Homo sapiens SLC25A25 Mitochondrial adenyl nucleotide antiporter SLC25A25 [Q6KCM7]

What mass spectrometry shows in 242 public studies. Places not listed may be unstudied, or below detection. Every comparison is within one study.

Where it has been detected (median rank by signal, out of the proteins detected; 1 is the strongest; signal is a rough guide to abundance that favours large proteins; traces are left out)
  iPSC-derived macrophages  rank 940 of 6400 (2 studies, 800 to 1100)
  prefrontal cortex  rank 1100 of 8500 (1 study)
  induced hepatocytes  rank 940 of 5900 (1 study)
  CA1 region of hippocampus  rank 940 of 5300 (1 study)
  entorhinal cortex  rank 1100 of 4800 (1 study)
  Purkinje cells  rank 950 of 3400 (1 study)
  perirhinal cortex  rank 1100 of 4900 (1 study)
  brainstem  rank 1100 of 4000 (1 study)
  temporal cortex  rank 1200 of 4800 (2 studies, 1000 to 1300)
  substantia nigra  rank 1200 of 5000 (2 studies, 780 to 1700)
  AGS cells  rank 1300 of 5200 (2 studies, 1000 to 1500)
  RH36 cells  rank 1200 of 4300 (1 study)
  OE19 cells  rank 1000 of 3200 (1 study)
  intestinal organoid monolayers (Homo sapiens with microbial community)  rank 1500 of 6300 (1 study)
  LGG275 astrocytoma cells  rank 1400 of 5300 (1 study)
  Merkel cell carcinoma xenograft tumor (Homo sapiens with Mus musculus)  rank 2000 of 11000 (1 study)
  patient-derived tumoroids  rank 1600 of 6600 (1 study)
  hippocampus  rank 1400 of 4700 (2 studies, 910 to 1900)
  differentiated neurons  rank 1200 of 3200 (1 study)
  dentate gyrus  rank 1500 of 4900 (1 study)
  cerebral cortex  rank 1700 of 5500 (5 studies, 1100 to 2100)
  brain  rank 1700 of 5100 (3 studies, 910 to 1900)
  PEO1 cells  rank 2000 of 6300 (1 study)
  white matter  rank 2100 of 6900 (1 study)
  HFFF2 cells (Homo sapiens with Human betaherpesvirus 5)  rank 2100 of 6800 (1 study)
  frontal cortex  rank 1600 of 3700 (2 studies, 1100 to 2000)
  iPSC-derived dopaminergic neurons  rank 2500 of 8800 (1 study)
  iPSC-derived astrocytes  rank 2200 of 6800 (3 studies, 1200 to 4100)
  iPSC-derived cardiac cells  rank 2300 of 6800 (1 study)
  glioblastoma stem cells  rank 1400 of 2500 (1 study)
  amygdala  rank 1200 of 1700 (1 study)
  pancreatic cancer cells  rank 1800 of 4000 (1 study)
  D283 Med cells  rank 2900 of 9600 (1 study)
  anterior lens capsule  rank 2300 of 5500 (1 study)
  endometrium  rank 1900 of 4000 (1 study)
  cerebellum  rank 1900 of 3500 (4 studies, 1300 to 2300)
  premotor cortex  rank 2000 of 3700 (1 study)
  iPSC-derived cardioids  rank 2200 of 4600 (1 study)
  olfactory bulb  rank 1800 of 3000 (2 studies, 1800 to 1900)
  differentiated neural progenitor cells  rank 2600 of 5900 (1 study)
  patient-derived glioblastoma cells  rank 2200 of 4100 (1 study)
  adrenal gland  rank 2000 of 3600 (1 study)
  neuroepithelial stem cells  rank 1900 of 3200 (1 study)
  glioblastoma primary cells  rank 1900 of 3200 (1 study)
  OECM-1 cells  rank 2800 of 6700 (1 study)
  valve interstitial cells  rank 3000 of 7600 (1 study)
  hepatocytes  rank 2500 of 5100 (3 studies, 1900 to 2800)
  NCI-H660 cells  rank 3400 of 9500 (1 study)
  left atrium  rank 2600 of 5300 (1 study)
  HFFF2 cells  rank 2900 of 6700 (1 study)
  iPSC-derived neural cells  rank 3300 of 8300 (1 study)
  HSMM-C3 cells  rank 2300 of 4100 (1 study)
  right atrium  rank 2600 of 5300 (1 study)
  cerebral organoids  rank 3200 of 7800 (1 study)
  SaOS-2 cells  rank 2600 of 5400 (2 studies, 2300 to 3000)
  diffuse intrinsic pontine glioma cells  rank 2100 of 3300 (1 study)
  DAOY cells  rank 3100 of 7000 (1 study)
  sensorimotor cortex  rank 2100 of 3200 (1 study)
  MM.1S cells  rank 3100 of 7000 (3 studies, 820 to 5500)
  temporal artery  rank 2400 of 4200 (1 study)
  LNCaP AI cells  rank 3100 of 6700 (1 study)
  ovarian tumor  rank 3600 of 8900 (1 study)
  SU.86.86 cells  rank 3400 of 7900 (1 study)
  motor cortex  rank 2100 of 3000 (1 study)
  IMR-90 cells  rank 3600 of 8500 (1 study)
  fibroblasts  rank 3400 of 7600 (1 study)
  occipital artery  rank 2500 of 4200 (1 study)
  monocyte-derived macrophages  rank 3100 of 6300 (2 studies, 1900 to 4400)
  glioblastoma cells  rank 3400 of 7200 (3 studies, 2800 to 6000)
  pheochromocytoma cells  rank 2400 of 3600 (1 study)
  H460 cells  rank 3300 of 6500 (1 study)
  cortical organoids  rank 3000 of 5500 (2 studies, 2900 to 3200)
  LS1034 cells  rank 3600 of 7900 (1 study)
  bile duct  rank 2800 of 4600 (1 study)
  occipital cortex  rank 2600 of 3800 (1 study)
  RD cells  rank 3700 of 7700 (2 studies, 1900 to 5500)
  high-grade glioma  rank 2900 of 4600 (1 study)
  iPSC-derived cortical neurons  rank 2900 of 4600 (1 study)
  K562 cells  rank 3600 of 7000 (10 studies, middle half 3300 to 4400)
  prostate cancer cells  rank 4200 of 9600 (1 study)
  LNCaP cells  rank 3500 of 6400 (4 studies, 2900 to 4700)
  breast tumor  rank 3600 of 6700 (1 study)
  microglia  rank 3700 of 7200 (1 study)
  breast  rank 3700 of 7300 (1 study)
  placenta barrier model  rank 3700 of 7000 (1 study)
  sperm  rank 3600 of 6800 (2 studies, 3100 to 4100)
  liver  rank 3100 of 5000 (4 studies, 2600 to 3300)
  GSC456 glioblastoma stem cells  rank 3700 of 7000 (1 study)
  skin tumor  rank 3600 of 6500 (1 study)
  KM12SM cells  rank 3600 of 6700 (1 study)
  A673 cells  rank 3600 of 6300 (1 study)
  DKFZ-BT66 cells  rank 3400 of 5700 (1 study)
  CD8+ CAR-T cells  rank 3700 of 6400 (1 study)
  BE(2)-C cells  rank 4000 of 7400 (1 study)
  iPSC-derived midbrain dopaminergic neurons  rank 3800 of 6800 (2 studies, 3700 to 4000)
  primary hepatocytes  rank 3500 of 5400 (2 studies, 3200 to 3700)
  SH-SY5Y cells  rank 4400 of 8600 (8 studies, middle half 3500 to 5500)
  NCI-H929 cells  rank 4400 of 8500 (1 study)
  CD4+ T cells  rank 4100 of 7700 (1 study)
  MDA-MB-468 cells  rank 4900 of 11000 (1 study)
  CD4+ CAR-T cells  rank 3400 of 5100 (1 study)
  MDA-MB-231 cells  rank 4600 of 9500 (2 studies, 3200 to 6100)
  RKO cells  rank 4000 of 7000 (5 studies, 3400 to 4600)
  OCI-Ly1 cells  rank 4300 of 7900 (1 study)
  TT cells  rank 4300 of 8100 (1 study)
  HFF-1 cells (Homo sapiens with Human betaherpesvirus 5)  rank 3400 of 5100 (1 study)
  HCT116 cells  rank 4500 of 8500 (6 studies, 3300 to 6600)
  induced neurons  rank 4200 of 7600 (3 studies, 3300 to 4600)
  liver spheroids  rank 3800 of 5900 (1 study)
  HFFF-TERT fibroblasts (Homo sapiens with Human betaherpesvirus 5)  rank 4400 of 7800 (1 study)
  midbrain organoids  rank 3900 of 6300 (1 study)
  MEL202 R625G-DEG cells  rank 4400 of 7900 (1 study)
  MCF7 cells  rank 4500 of 8000 (7 studies, 1900 to 5500)
  HAP1 cells  rank 4600 of 8300 (2 studies, 4200 to 5000)
  glioma stem cells  rank 4700 of 8500 (2 studies, 3400 to 6000)
  GAMG cells  rank 4400 of 7400 (1 study)
  DKFZ-BT40 cells  rank 3800 of 5600 (1 study)
  KM12C cells  rank 4200 of 6800 (1 study)
  iPSC-derived neurons  rank 4600 of 8100 (3 studies, 840 to 5600)
  A375 cells  rank 4700 of 8000 (4 studies, 3800 to 4700)
  pancreatic islets  rank 4300 of 6900 (1 study)
  liver metastasis  rank 4400 of 7000 (1 study)
  bone marrow mesenchymal stromal cells  rank 4000 of 5800 (1 study)
  HCCLM3 cells  rank 4000 of 5800 (1 study)
  2-cell embryo  rank 4100 of 6100 (1 study)
  Ewing sarcoma cells  rank 4600 of 7300 (1 study)
  OV231 cells  rank 4500 of 7200 (1 study)
  U-87 MG cells  rank 4800 of 7900 (2 studies, 4600 to 4900)
  pancreatic neuroendocrine neoplasm  rank 4500 of 7000 (1 study)
  synovial fibroblasts  rank 4200 of 6000 (1 study)
  NB1 cells  rank 4900 of 8300 (2 studies, 4600 to 5300)
  HEK293 cells  rank 4600 of 7200 (9 studies, middle half 3300 to 4800)
  A549 cells  rank 4900 of 8200 (3 studies, 3900 to 5700)
  HEK293T cells  rank 5000 of 8300 (4 studies, 4700 to 5900)
  JJN-3 cells  rank 5100 of 8400 (1 study)
  lung  rank 5200 of 8800 (1 study)
  N/TERT-1 keratinocytes  rank 4600 of 6900 (1 study)
  thoracic aorta  rank 4600 of 6800 (1 study)
  Jurkat cells  rank 4800 of 7500 (3 studies, 3100 to 6200)
  T-REx-293 cells  rank 5300 of 8900 (1 study)
  leukemic stem/progenitor cells  rank 5000 of 7800 (1 study)
  KYSE-270 cells  rank 5200 of 8300 (1 study)
  PSN1 cells  rank 5400 of 8900 (1 study)
  iPSC-derived astrocytes (Homo sapiens with JC polyomavirus)  rank 5000 of 7600 (1 study)
  HT-1080 cells  rank 5200 of 8200 (1 study)
  HepG2 cells  rank 5500 of 8900 (2 studies)
  induced pluripotent stem cells  rank 5500 of 8700 (2 studies, 5000 to 5900)
  SW480 cells  rank 5300 of 8000 (2 studies, 4200 to 6400)
  embryoid bodies  rank 5700 of 9500 (1 study)
  LS180 cells  rank 6200 of 11000 (1 study)
  MIA PaCa-2 cells  rank 5600 of 8600 (1 study)
  Mast97 cells  rank 5600 of 8700 (1 study)
  T-ALL cells  rank 5200 of 7500 (1 study)
  cultured cancer cells  rank 5500 of 8300 (1 study)
  NALM-6 cells  rank 5500 of 8100 (1 study)
  COR-L24 cells  rank 5600 of 8500 (1 study)
  BT-20 cells  rank 5600 of 8100 (1 study)
  KCNR cells  rank 5800 of 8700 (1 study)
  MAST109 cells  rank 5900 of 8700 (1 study)
  HaCaT cells  rank 5800 of 8400 (1 study)
  Flp-In T-REx 293 cells  rank 5800 of 8300 (1 study)
  Huh7 cells  rank 6500 of 10000 (2 studies, 6000 to 7000)
  SW1463 cells  rank 6000 of 8600 (1 study)
  kidney tubular epithelial cells  rank 6300 of 9200 (1 study)
  1321N1 cells  rank 6900 of 11000 (1 study)
  SK-MEL-28 cells  rank 7300 of 11000 (1 study)

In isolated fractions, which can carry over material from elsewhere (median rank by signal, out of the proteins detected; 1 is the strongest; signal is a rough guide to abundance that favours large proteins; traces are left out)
  MIA PaCa-2 cells, cell surface  rank 250 of 1300 (1 study)
  K562 cells, mitochondria  rank 690 of 3100 (1 study)
  cerebral cortex, synaptoneurosomes  rank 920 of 5400 (1 study)
  HCT116 cells, mitochondria  rank 720 of 2700 (1 study)
  foreskin fibroblasts, cytoplasm  rank 1200 of 5900 (1 study)

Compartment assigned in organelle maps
  mitochondrion  NCI-H1568 cells, NCI-H1975 cells, NCI-H2009 cells, NCI-H727 cells, Flp-In 293 cells, MRC-5 cells, liver, HEK293 cells
  mitochondrial membrane  HCC827 cells, MCF7 cells, NCI-H322 cells, U251 cells

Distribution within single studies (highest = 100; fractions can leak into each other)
  central nervous system cancer cell lines 100, soft tissue cancer cell lines 88, biliary tract cancer cell lines 76, prostate cancer cell lines 66, down to kidney cancer cell lines 35
  MCF7 cells 100, HCC1954 cells 70, HCC1937 cells 67, BT-549 cells 66, down to SK-BR-3 cells 38
  MCF7 cells 100, HCC1419 cells 65, HCC1143 cells 64, SUM149PT cells 55, down to BT-20 cells 44
  hepatocytes 100, Kupffer cells 17, hepatic stellate cells 10, liver sinusoidal endothelial cells 2
  RPMI-7951 cells 100, SK-MEL-3 cells 89, G-361 cells 75, A375 cells 43, down to SK-MEL-1 cells 34
  MHH-CALL-4 cells 100, COG-LL-394h cells 79, Jurkat cells 69, TMD5 cells 68, down to SEM cells 29
  SU.86.86 cells 100, TT cells 58, KYSE-270 cells 33, COR-L24 cells 27
  fractions of MDA-MB-231 cells: motile vesicles 100, blebbisomes 72, large extracellular vesicles 47

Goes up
  PeS-9 (4 µM, 48 h) vs DMSO vehicle — human 22Rv1 prostate cancer cells — quantified only in PeS-9 48 h (n=3)
  TNFa-mix vs untreated — human Caco-2 cells — quantified only in TNFa-mix (n=6)
  alpha variant SARS-CoV-2 (7 days) vs not infected — human Calu-3 lung adenocarcinoma cells — 1.4× (n=3)
  cortical organoids (IDMA medium) vs undifferentiated iPSCs — 10-week cortical organoids differentiated from human induced pluripotent stem cells vs human induced pluripotent stem cells (UCLiOO017-A-1 line) — 3.1× (n=3)
  cortical organoids (BrainPhys medium) vs undifferentiated iPSCs — 10-week cortical organoids differentiated from human induced pluripotent stem cells vs human induced pluripotent stem cells (UCLiOO017-A-1 line) — 7.3× (n=3)
  30 days of differentiation vs undifferentiated stem cells — human neocortex-derived neuroepithelial stem cell cultures — 2.1× (n=3)
  60 days of differentiation vs undifferentiated stem cells — human neocortex-derived neuroepithelial stem cell cultures — 2.7× (n=3)
  90 days of differentiation vs undifferentiated stem cells — human neocortex-derived neuroepithelial stem cell cultures — 2.5× (n=3)
  120 days of differentiation vs undifferentiated stem cells — human neocortex-derived neuroepithelial stem cell cultures — 2.6× (n=2)
  YRDC knockdown vs control knockdown, both in high threonine medium — human GSC456 glioblastoma stem cells — 1.3× (n=4)
  auxin-induced UPF1 depletion (18 h) vs DMSO — human HCT116 cells with auxin-inducible degron-tagged UPF1 — 1.6× (n=5)
  ATP5F1B knockout vs wild type — human HEK293 cells — 1.7× (n=3)
  SDHA knockout vs control — human HEK293 cells — 1.7× (n=3)
  hypoxia (1% O2, 1 week) vs normoxia (21% O2) — human HEK293 wild-type cells — 2.8× (n=3)
  acetaminophen plus interleukin-6 vs interleukin-6 alone — human HepG2 hepatoma cells — 1.8× (n=3)
  diclofenac plus interleukin-6 vs interleukin-6 alone — human HepG2 hepatoma cells — 2.1× (n=3)
  acetaminophen vs DMSO vehicle — human HepG2 hepatoma cells — 1.8× (n=3)
  diclofenac vs DMSO vehicle — human HepG2 hepatoma cells — 2× (n=3)
  HCMV infection (72 h) vs mock, in wild-type cells — human HFF-1 foreskin fibroblasts — 1.9× (n=4)
  HCMV infection (72 h) vs mock, in ZAP knockout cells — human HFF-1 foreskin fibroblasts — 2.1× (n=4)
  narciclasine (24 h) vs DMSO — human HMC3 microglial cells — 2.4× (n=3)
  elesclomol with CuCl2 vs vehicle (DMSO) — human HT-1080 fibrosarcoma cells — 1.3× (n=3)
  induced hepatocytes vs iPSCs, both control — induced hepatocytes differentiated from human iPSCs in culture vs human induced pluripotent stem cells — 4.7× (n=5)
  Ngn2-induced neurons (18 days) vs hiPSCs — human hiPSC-derived Ngn2-induced neurons vs human hiPSCs — 28× (n=2)
  day 1 vs day 0 of neuronal differentiation — H9 human embryonic stem cells differentiating into induced neurons by NGN2 induction — 1.4× (n=2)
  day 2 vs day 0 of neuronal differentiation — H9 human embryonic stem cells differentiating into induced neurons by NGN2 induction — 1.6× (n=2)
  day 4 vs day 0 of neuronal differentiation — H9 human embryonic stem cells differentiating into induced neurons by NGN2 induction — 1.6× (n=2)
  day 6 vs day 0 of neuronal differentiation — H9 human embryonic stem cells differentiating into induced neurons by NGN2 induction — 2.4× (n=2); this study has 3 more such comparisons
  day 40 neurons vs undifferentiated iPSCs — human iPSC-derived NGN2-induced glial-free excitatory neurons (igNeurons) differentiated from iPSCs — quantified only in Day 40 (n=3)
  day 7 of neuronal induction vs undifferentiated iPSCs — human iPSC-derived cells carrying doxycycline-inducible NGN2, cultured feeder-free — 2.5× (n=3)
  day 14 of neuronal induction vs undifferentiated iPSCs — human iPSC-derived cells carrying doxycycline-inducible NGN2, cultured feeder-free — 3.4× (n=3)
  day 3 of neuronal differentiation vs undifferentiated iPSCs — human KOLF2.1J iPSCs differentiated into neurons in culture — 2.7× (n=5)
  day 7 of neuronal differentiation vs undifferentiated iPSCs — human KOLF2.1J iPSCs differentiated into neurons in culture — 3.4× (n=5)
  day 10 of neuronal differentiation vs undifferentiated iPSCs — human KOLF2.1J iPSCs differentiated into neurons in culture — 2.3× (n=5)
  day 14 of neuronal differentiation vs undifferentiated iPSCs — human KOLF2.1J iPSCs differentiated into neurons in culture — 2.1× (n=5); this study has 2 more such comparisons
  PMA vs untreated, in SNORD91A-inactivated cells — human K562 cells with SNORD91A gene inactivated — 1.6× (n=4)
  differentiation day 1 (24 h) vs proliferating myoblasts (day -1) — immortalized human KM155C25 skeletal muscle satellite cells — 1.4× (n=3)
  differentiation day 2 (48 h) vs proliferating myoblasts (day -1) — immortalized human KM155C25 skeletal muscle satellite cells — 1.4× (n=3)
  differentiation day 3 (72 h) vs proliferating myoblasts (day -1) — immortalized human KM155C25 skeletal muscle satellite cells — 1.5× (n=3)
  differentiation day 4 (96 h) vs proliferating myoblasts (day -1) — immortalized human KM155C25 skeletal muscle satellite cells — 1.6× (n=3)
  LNCaP prostate cancer cells vs benign RWPE-1 cells, both in MEM — human LNCaP prostate cancer cells vs human RWPE-1 benign prostate epithelial cells — 2.7× (n=3)
  compound T (48 h) vs DMSO — human LNCaP cells — 2.3× (n=3)
  tamoxifen-resistant (TAMR) vs parental, both serum-starved and unstimulated — human MCF7 breast cancer cells — 2× (n=3)
  WEHI-092 (10 µM, 24 h) vs DMSO — human MiaPaCa-2 pancreatic cancer cells — 1.6× (n=5)
  500 nM brequinar (7 days) vs DMSO — human PaTu-8902 pancreatic cancer cells — 1.5× (n=3)
  5 uM brequinar (7 days) vs DMSO — human PaTu-8902 pancreatic cancer cells — 1.8× (n=3)
  5 uM brequinar (24 h) vs DMSO — human PaTu-8988T pancreatic cancer cells — 1.4× (n=3)
  day 8 vs day 0 of neuronal induction, 2D culture — human ReNcell neural stem cells differentiated into neurons — 2.2× (n=2)
  day 18 vs day 0 of neuronal induction, 2D culture — human ReNcell neural stem cells differentiated into neurons — 2.9× (n=2)
  day 3 vs day 0 of neuronal induction, 3D culture — human ReNcell neural stem cells differentiated into neurons — 1.5× (n=2)
  day 8 vs day 0 of neuronal induction, 3D culture — human ReNcell neural stem cells differentiated into neurons — 2.2× (n=2)
  day 18 vs day 0 of neuronal induction, 3D culture — human ReNcell neural stem cells differentiated into neurons — 2.5× (n=2)
  10 µM TCBPA vs DMSO (4 days) — in vitro differentiated human SGBS adipocytes — 1.6× (n=4)
  rosiglitazone vs DMSO (8 days) — in vitro differentiated human SGBS adipocytes — 1.6× (n=3)
  10 µM TBBPA vs DMSO (8 days) — in vitro differentiated human SGBS adipocytes — 2.1× (n=4)
  10 µM TCBPA vs DMSO (8 days) — in vitro differentiated human SGBS adipocytes — 1.9× (n=4)
  retinoic acid in 10% FBS for 6 days vs undifferentiated — human SH-SY5Y neuroblastoma cells — 1.6× (n=3)
  PMA-differentiated M0 macrophages vs undifferentiated THP-1 monocytes — PMA-differentiated human THP-1 macrophages vs human THP-1 cells — quantified only in M0 (n=3)

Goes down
  vemurafenib (24 h) vs untreated — human A375 melanoma cells — quantified only in untreated (n=3)
  gefitinib-resistant HCC827/GR vs parental HCC827 — human HCC827 lung adenocarcinoma cells — quantified only in HCC827 parental (n=3)
  iPSC 201B7 vs parental dermal fibroblasts — human induced pluripotent stem cells 201B7 vs human dermal fibroblasts HDF1388 in culture — 1.9× (n=3)
  2 days after wounding vs 1 day after wounding — full-thickness skin biopsies from leg wounds of healthy older adults — 1.7× (n=14)
  7 days after wounding vs 1 day after wounding — full-thickness skin biopsies from leg wounds of healthy older adults — 2.3× (n=14)
  TA shRNA knockdown vs no knockdown, both with doxycycline for 9 days — human WaGa Merkel cell carcinoma cells — 1.7× (n=3)

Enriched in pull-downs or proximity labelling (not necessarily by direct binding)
  3xFLAG-AMBRA1 pull-down vs 3xFLAG alone — anti-FLAG pull-downs from human BT-12 atypical teratoid rhabdoid tumor cells — 3.4× (n=5)
  3xFLAG-AMBRA1 pull-down vs 3xFLAG alone, both with pevonedistat — anti-FLAG pull-downs from human BT-12 atypical teratoid rhabdoid tumor cells — 3.6× (n=5)
  3xFLAG-AMBRA1 pull-down vs 3xFLAG alone — anti-FLAG pull-downs from human BT-16 atypical teratoid rhabdoid tumor cells — quantified only in BT16 AMBRA1 (n=5)
  3xFLAG-AMBRA1 pull-down vs 3xFLAG alone, both with pevonedistat — anti-FLAG pull-downs from human BT-16 atypical teratoid rhabdoid tumor cells — 3.3× (n=5)
  3xFLAG-AMBRA1 pull-down vs 3xFLAG alone, both with pevonedistat — anti-FLAG pull-downs from human CHLA-266 atypical teratoid rhabdoid tumor cells — 3.8× (n=5)
  TOMM22-FLAG pull-down vs empty vector pull-down, both after tBu-PhoX crosslinking — anti-FLAG pull-downs from mitochondria of human HEK293T cells — 2.6× (n=5)
  AFG3L2-His pull-down vs cells without His-tagged bait — anti-His pull-downs from human HEK293T Flp-In T-REx cells after DSP cross-linking and digitonin lysis — 10× (n=4)
  AFG3L2 E408Q-His pull-down vs cells without His-tagged bait — anti-His pull-downs from human HEK293T Flp-In T-REx cells after DSP cross-linking and digitonin lysis — 6.2× (n=4)
  673A-MA probe pull-down vs DMSO no-probe control — streptavidin pull-downs from human cells with doxycycline-induced NRAS Q61R expression after 14 days of senescence induction — quantified only in 673A-MA probe (n=4)

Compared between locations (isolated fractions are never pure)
  density fraction 4 (endo-lysosomal-enriched EVs) vs fraction 1 (plasma membrane-enriched EVs) — extracellular vesicles isolated by density gradient from postmortem brain tissue of individuals with Alzheimer's disease — 1.8× higher (n=8)
  density fraction 7 (mitochondria-enriched EVs) vs fraction 4 (endo-lysosomal-enriched EVs) — extracellular vesicles isolated by density gradient from postmortem brain tissue of individuals with Alzheimer's disease — 6× higher (n=8)
  density fraction 8 vs fraction 1 — extracellular vesicles isolated by density gradient from postmortem brain tissue of individuals with Alzheimer's disease — 13× higher (n=5)
  membrane/organelle fraction vs cytosol, resting cells — Homo sapiens CD4+ T cells — 2.6× higher (n=3)
  hepatic stellate cells vs hepatocytes — Homo sapiens — 8.6× lower (n=3)
  liver sinusoidal endothelial cells vs hepatocytes — Homo sapiens — 47× lower (n=3)
  MoVes vs small EVs — extracellular vesicles from human MDA-MB-231 breast cancer cells — quantified only in MoVes (n=3)